**Pseudomonas aeruginosa PA2523 – Probable two-component response regulator**

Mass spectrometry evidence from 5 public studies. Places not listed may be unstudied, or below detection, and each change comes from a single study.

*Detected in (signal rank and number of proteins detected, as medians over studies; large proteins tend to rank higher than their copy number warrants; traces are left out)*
  cultured cells (Pseudomonas aeruginosa with Pseudomonas phage WCHPA-P1) [#260 of 3400 (1 study)]
  cultured cells [#1600 of 3900 (3 studies, 520 to 2400)]

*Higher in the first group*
  Pseudomonas aeruginosa cultured in LB medium to early stationary phase; oxaborole-resistant mutant 10 vs wild type: 1.6-fold (n=4)

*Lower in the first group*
  Pseudomonas aeruginosa clinical isolate LESB58 grown in cation-adjusted Mueller-Hinton broth; carbenicillin (4 h) vs untreated 4 h control: 1.6-fold (n=4)